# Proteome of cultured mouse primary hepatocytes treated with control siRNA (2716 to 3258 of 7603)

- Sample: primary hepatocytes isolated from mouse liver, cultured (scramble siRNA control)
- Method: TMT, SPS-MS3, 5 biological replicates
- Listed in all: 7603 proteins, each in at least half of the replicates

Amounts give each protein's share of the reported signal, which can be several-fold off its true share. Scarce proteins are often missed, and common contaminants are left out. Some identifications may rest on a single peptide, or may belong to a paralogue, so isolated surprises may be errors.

Stat6: 82 ppm; Manba: 82 ppm; Nadsyn1: 82 ppm; Nipsnap2: 82 ppm; Rnmt: 82 ppm; Fnbp1l: 82 ppm; Sf3a2: 82 ppm; Gramd2b: 82 ppm; Gtf3c4: 82 ppm; Tpd52l2: 82 ppm; Acad12: 82 ppm; Hk2: 82 ppm.
Dcaf13: 82 ppm; F11r: 82 ppm; Smg1: 82 ppm; Tpm4: 82 ppm; Cstf2: 82 ppm; Dmd: 82 ppm; Tubb5: 82 ppm; Dph1: 82 ppm; Tlcd4: 81 ppm; Arhgef2: 81 ppm; Arid1a: 81 ppm; Gtpbp1: 81 ppm.
Carhsp1: 81 ppm; Eif2b5: 81 ppm; Tsn: 81 ppm; Dennd4c: 81 ppm; Tmem209: 81 ppm; Thoc5: 81 ppm; Strn: 81 ppm; Plod3: 81 ppm; Emc7: 81 ppm; Alg5: 81 ppm; Klc1: 81 ppm; Srsf5: 81 ppm.
Srsf2: 81 ppm; B2m: 81 ppm; Sin3a: 81 ppm; Rufy1: 81 ppm; Trappc13: 81 ppm; Pygb: 80 ppm; Mark2: 80 ppm; Rtkn: 80 ppm; Dhx36: 80 ppm; Tdrd7: 80 ppm; Gde1: 80 ppm; Tmed5: 80 ppm.
Aqp11: 80 ppm; Cnp: 80 ppm; Pcbd2: 80 ppm; Gstm5: 80 ppm; Cfdp1: 80 ppm; Epb41l5: 80 ppm; Pnkp: 80 ppm; Rbm6: 80 ppm; Tra2b: 80 ppm; Rrp1b: 80 ppm; Mecp2: 80 ppm; Paf1: 80 ppm.
Fnbp4: 80 ppm; Rrm1: 80 ppm; Dnaja3: 80 ppm; Lyplal1: 79 ppm; Rbm22: 79 ppm; Timm23: 79 ppm; Elp2: 79 ppm; Asah1: 79 ppm; Snrpa1: 79 ppm; Ufd1: 79 ppm; Pde3b: 79 ppm; Dhodh: 79 ppm.
Agt: 79 ppm; Mtmr1: 79 ppm; Llgl2: 79 ppm; Serping1: 79 ppm; Pik3r4: 79 ppm; Gns: 79 ppm; Slain2: 79 ppm; Kidins220: 79 ppm; Tat: 79 ppm; Cog7: 79 ppm; Gatb: 79 ppm; Ddx31: 79 ppm.
Ndufb3: 79 ppm; Pex2: 79 ppm; Kdsr: 79 ppm; Pttg1ip: 79 ppm; Parp4: 79 ppm; Snf8: 79 ppm; UPF0598 protein C8orf82 homolog (Q8VE95): 79 ppm; Ubxn4: 79 ppm; Pus7: 79 ppm; Ndufb4: 78 ppm; Cdk17: 78 ppm; Rsad2: 78 ppm.
Pnpla7: 78 ppm; Plrg1: 78 ppm; Dhx8: 78 ppm; Mrtfb: 78 ppm; H2-Q10: 78 ppm; Kpna6: 78 ppm; Glrx5: 78 ppm; Msh6: 78 ppm; C8g: 78 ppm; Cox15: 78 ppm; Abcg5: 78 ppm; Rbm8a: 78 ppm.
Fxr2: 78 ppm; Atp11a: 78 ppm; Hsdl1: 78 ppm; UPF0235 protein C15orf40 homolog (Q9CRC3): 78 ppm; Plin4: 78 ppm; Ube2k: 78 ppm; Bckdk: 78 ppm; Nelfb: 78 ppm; Guk1: 78 ppm; Emc3: 77 ppm; Urb2: 77 ppm; Wfs1: 77 ppm.
Uncharacterized protein FLJ45252 homolog (Q6PIU9): 77 ppm; Nudcd1: 77 ppm; Exoc3: 77 ppm; Vps26b: 77 ppm; Vps11: 77 ppm; Naaladl2: 77 ppm; Dnajb6: 77 ppm; Cyp2c37: 77 ppm; Tmcc1: 77 ppm; Rexo2: 77 ppm; Kpna1: 77 ppm; Araf: 77 ppm.
Atrn: 77 ppm; Pfdn5: 77 ppm; Inf2: 77 ppm; Hnrnpdl: 77 ppm; Timm17b: 77 ppm; Abhd4: 77 ppm; Mapk1: 77 ppm; Pfkfb3: 77 ppm; Dock7: 77 ppm; Psmd9: 77 ppm; Scrn2: 76 ppm; Ostc: 76 ppm.
Nup188: 76 ppm; Sco1: 76 ppm; Plekha5: 76 ppm; Gtf2e1: 76 ppm; Acot3: 76 ppm; Rmnd5a: 76 ppm; Ank3: 76 ppm; Diablo: 76 ppm; Metap1d: 76 ppm; Gaa: 76 ppm; Ugt1a5: 76 ppm; Ptk2b: 76 ppm.
Rnf114: 76 ppm; Yy1: 76 ppm; Amfr: 76 ppm; Pigs: 76 ppm; Ube2l6: 76 ppm; Ppp5c: 76 ppm; Bles03: 76 ppm; Tasor: 76 ppm; Slc22a23: 76 ppm; Lpgat1: 76 ppm; Notch2: 76 ppm; Armc1: 76 ppm.
Baz1b: 76 ppm; Cyp17a1: 76 ppm; Sri: 76 ppm; Chmp1b1: 76 ppm; Parva: 76 ppm; Vps16: 76 ppm; Pdcd5: 76 ppm; Parp12: 75 ppm; Uncharacterized protein C6orf132 homolog (Q91Z58): 75 ppm; Serpind1: 75 ppm; Wnk1: 75 ppm; Rexo4: 75 ppm.
Brd4: 75 ppm; Enpp4: 75 ppm; Gabarap: 75 ppm; Gsk3a: 75 ppm; Bmp1: 75 ppm; Fabp5: 75 ppm; Ywhaq: 75 ppm; Cmah: 75 ppm; Rpap3: 75 ppm; Nr3c1: 75 ppm; Ubfd1: 75 ppm; Ralb: 75 ppm.
Glrx3: 75 ppm; Vasp: 75 ppm; Coa7: 75 ppm; Xrn1: 74 ppm; Dnajc2: 74 ppm; Adi1: 74 ppm; Gtf2e2: 74 ppm; Pcid2: 74 ppm; Rab1a: 74 ppm; Smarcc1: 74 ppm; Grn: 74 ppm; Ppil2: 74 ppm.
Elovl1: 74 ppm; Ube4a: 74 ppm; Lipa: 74 ppm; Nck1: 74 ppm; Wdr81: 74 ppm; Armt1: 74 ppm; Sptlc2: 74 ppm; Capns1: 74 ppm; Lsm6: 74 ppm; Minar2: 74 ppm; Npc2: 74 ppm; Dpy19l1: 73 ppm.
Ncbp1: 73 ppm; Fam50a: 73 ppm; Hspbap1: 73 ppm; Dip2b: 73 ppm; Pex10: 73 ppm; Txn2: 73 ppm; Stmn1: 73 ppm; Tmed4: 73 ppm; Sh3glb1: 73 ppm; Rps27a: 73 ppm; Sult1b1: 73 ppm; Dhx38: 73 ppm.
Ddx24: 73 ppm; Cant1: 73 ppm; Sdc4: 73 ppm; Rpusd3: 73 ppm; Mpp1: 73 ppm; Ipo9: 73 ppm; Enpp3: 73 ppm; Saraf: 73 ppm; Slc37a4: 73 ppm; Wipi2: 73 ppm; Mapre3: 73 ppm; Pter: 73 ppm.
Mrps7: 73 ppm; Ap1s1: 73 ppm; Otud7b: 73 ppm; Dnajc25: 73 ppm; Prcp: 73 ppm; Ppp1r12c: 72 ppm; Lyrm4: 72 ppm; Rpl7l1: 72 ppm; Apip: 72 ppm; Trim56: 72 ppm; Slc25a32: 72 ppm; Slc4a1ap: 72 ppm.
Strn3: 72 ppm; Lancl1: 72 ppm; Taok3: 72 ppm; Wdr12: 72 ppm; Mrpl4: 72 ppm; Selenoo: 72 ppm; Naa35: 72 ppm; Chka: 71 ppm; Atp6v1h: 71 ppm; Epb41l2: 71 ppm; Nid1: 71 ppm; Exosc9: 71 ppm.
Timm21: 71 ppm; Abhd16a: 71 ppm; Kank1: 71 ppm; Pspc1: 71 ppm; Znf207: 71 ppm; Timm50: 71 ppm; Srsf11: 71 ppm; Romo1: 71 ppm; Cutc: 71 ppm; Ciao1: 71 ppm; Urad: 71 ppm; Dhrs3: 71 ppm.
Ppp4r1: 71 ppm; Fam185a: 70 ppm; Snx12: 70 ppm; Ces2g: 70 ppm; Tnpo2: 70 ppm; Scaf1: 70 ppm; Stra6l: 70 ppm; Cnpy3: 70 ppm; Emc4: 70 ppm; Uqcc1: 70 ppm; Atg2a: 70 ppm; Lcmt1: 70 ppm.
Tmem97: 70 ppm; Patj: 70 ppm; Dnajc10: 70 ppm; Abhd5: 70 ppm; Abca8b: 70 ppm; Nt5dc3: 70 ppm; Cbr3: 70 ppm; Wasf2: 70 ppm; Vamp7: 70 ppm; Etnppl: 70 ppm; Grsf1: 70 ppm; Nol11: 70 ppm.
Rcc2: 69 ppm; Mocos: 69 ppm; Tmem43: 69 ppm; Glmn: 69 ppm; Smad4: 69 ppm; Rbm17: 69 ppm; Ppp2r5d: 69 ppm; Ube2z: 69 ppm; Mettl27: 69 ppm; Ythdc2: 69 ppm; Dhrs7: 69 ppm; Plbd2: 69 ppm.
Nfia: 69 ppm; Vkorc1l1: 69 ppm; Dis3l2: 69 ppm; Phf5a: 69 ppm; Synrg: 69 ppm; Lrrc57: 68 ppm; Ngly1: 68 ppm; Tpp1: 68 ppm; Cnot10: 68 ppm; Gbp2: 68 ppm; Akr1c12: 68 ppm; Gm3839: 68 ppm.
Akr1b1: 68 ppm; Smpd4: 68 ppm; Nup85: 68 ppm; Tmem126a: 68 ppm; Dtnb: 68 ppm; Timm8a1: 68 ppm; Syngr2: 68 ppm; Pla2g12b: 68 ppm; Ppwd1: 68 ppm; Strn4: 68 ppm; Macroh2a2: 68 ppm; Mpc2: 68 ppm.
9930111J21Rik1: 68 ppm; Mrpl48: 68 ppm; Rap2c: 68 ppm; Zw10: 68 ppm; Rwdd1: 68 ppm; Sntb2: 68 ppm; Rhob: 68 ppm; Kdm3b: 68 ppm; Prox1: 68 ppm; Mrps33: 67 ppm; Rab24: 67 ppm; Abcb6: 67 ppm.
Polr1a: 67 ppm; Morf4l2: 67 ppm; Slc25a23: 67 ppm; Urod: 67 ppm; Stx12: 67 ppm; Cdc123: 67 ppm; Bco1: 67 ppm; Pgam5: 67 ppm; Rap1gds1: 67 ppm; Slc38a4: 67 ppm; Mrpl41: 67 ppm; Pemt: 67 ppm.
Erlec1: 67 ppm; Mcat: 67 ppm; Snx4: 67 ppm; Sfr1: 67 ppm; Rps21: 67 ppm; Alg11: 67 ppm; Pwp2: 67 ppm; Nubpl: 67 ppm; Dapk1: 67 ppm; Prpsap1: 67 ppm; Aqp9: 66 ppm; Slc39a7: 66 ppm.
Nfkb2: 66 ppm; Abcd4: 66 ppm; Las1l: 66 ppm; Usp33: 66 ppm; Sdhd: 66 ppm; Xpc: 66 ppm; Cfi: 66 ppm; Cpsf2: 66 ppm; Wdr46: 66 ppm; Tep1: 66 ppm; Arid1b: 66 ppm; Mrrf: 66 ppm.
Mcur1: 66 ppm; Rbbp5: 66 ppm; Tp53bp2: 66 ppm; Stag2: 66 ppm; Emc2: 66 ppm; Otud4: 66 ppm; Nectin2: 66 ppm; Ppp2r2d: 66 ppm; Dpp9: 66 ppm; Naa10: 66 ppm; Tsc1: 66 ppm; Tbce: 66 ppm.
Ptbp3: 66 ppm; Afmid: 65 ppm; Pcdh1: 65 ppm; Ntpcr: 65 ppm; Cwc22: 65 ppm; Pwp1: 65 ppm; Lsm14a: 65 ppm; Rab12: 65 ppm; Ddrgk1: 65 ppm; Adh4: 65 ppm; Pmvk: 65 ppm; Top3b: 65 ppm.
Polr1b: 65 ppm; Mtch1: 65 ppm; Hint3: 65 ppm; Pdcl3: 65 ppm; Msrb2: 65 ppm; Vav2: 65 ppm; Camsap3: 65 ppm; Tbc1d9b: 65 ppm; Eloc: 65 ppm; Mrpl32: 65 ppm; Slc33a1: 65 ppm; Babam1: 65 ppm.
Iba57: 65 ppm; Elp3: 65 ppm; Herc2: 65 ppm; Carm1: 65 ppm; Ergic1: 65 ppm; Tatdn1: 65 ppm; Gripap1: 65 ppm; Faf1: 65 ppm; Mapk14: 65 ppm; Nedd8: 64 ppm; Phka1: 64 ppm; Fastkd5: 64 ppm.
Stard13: 64 ppm; Mlxipl: 64 ppm; Ccdc6: 64 ppm; Cds2: 64 ppm; Txndc9: 64 ppm; Hpca: 64 ppm; Pip4k2c: 64 ppm; Htt: 64 ppm; Tm6sf2: 64 ppm; Tubgcp3: 64 ppm; Cox6a1: 64 ppm; Aftph: 64 ppm.
Slc2a9: 64 ppm; Chmp7: 64 ppm; Rab21: 64 ppm; Peak1: 64 ppm; Gosr1: 64 ppm; Ablim3: 64 ppm; Mgat1: 64 ppm; Nmt2: 64 ppm; Uba5: 64 ppm; Commd3: 64 ppm; Deptor: 64 ppm; Pex16: 64 ppm.
Igbp1: 64 ppm; Adpgk: 64 ppm; Mtpap: 64 ppm; Nudt2: 64 ppm; Pfdn1: 63 ppm; Scrn3: 63 ppm; Btf3l4: 63 ppm; Cox14: 63 ppm; Lemd2: 63 ppm; Pbrm1: 63 ppm; Trappc5: 63 ppm; Zng1: 63 ppm.
Dimt1: 63 ppm; Sh3pxd2b: 63 ppm; Cops5: 63 ppm; Chid1: 63 ppm; Rbm5: 63 ppm; Man1b1: 63 ppm; Aasdhppt: 63 ppm; Ube3a: 63 ppm; Dctn2: 63 ppm; Herpud1: 63 ppm; Klhdc4: 63 ppm; Oma1: 63 ppm.
Cox7a2l: 63 ppm; Sil1: 63 ppm; Bag2: 63 ppm; Virma: 63 ppm; Magi1: 63 ppm; Saa3: 63 ppm; Hsd3b7: 63 ppm; Anp32e: 63 ppm; Cdk6: 63 ppm; Nob1: 63 ppm; Osgep: 63 ppm; Hexb: 62 ppm.
Mkln1: 62 ppm; Sub1: 62 ppm; Rala: 62 ppm; Nefh: 62 ppm; Pin1: 62 ppm; Rad23b: 62 ppm; Mbd3: 62 ppm; Cmpk2: 62 ppm; Timmdc1: 62 ppm; Dipk2a: 62 ppm; Slc2a1: 62 ppm; Pigg: 62 ppm.
Ivns1abp: 62 ppm; Psmd10: 62 ppm; Nt5c2: 62 ppm; Mtmr10: 62 ppm; Mob1b: 62 ppm; Atpaf2: 62 ppm; Smarce1: 62 ppm; Luzp1: 62 ppm; Exosc8: 62 ppm; Ptgr1: 62 ppm; Ube2i: 62 ppm; Sap30bp: 62 ppm.
Tlcd2: 62 ppm; Parn: 62 ppm; Gna11: 62 ppm; Coq7: 62 ppm; Taok1: 62 ppm; Snap23: 62 ppm; Rdh10: 62 ppm; Gnb1: 62 ppm; Ppp2r2a: 62 ppm; Pdk1: 62 ppm; Dync1li2: 62 ppm; IntS13: 62 ppm.
Mcts1: 62 ppm; Hbb-bs: 61 ppm; Sf3b6: 61 ppm; Sat2: 61 ppm; Brix1: 61 ppm; Gyg1: 61 ppm; Cog8: 61 ppm; Gfus: 61 ppm; Dctn3: 61 ppm; Usp30: 61 ppm; Lamtor2: 61 ppm; Eif2b4: 61 ppm.
Slc20a2: 61 ppm; Dynll2: 61 ppm; Fn3krp: 61 ppm.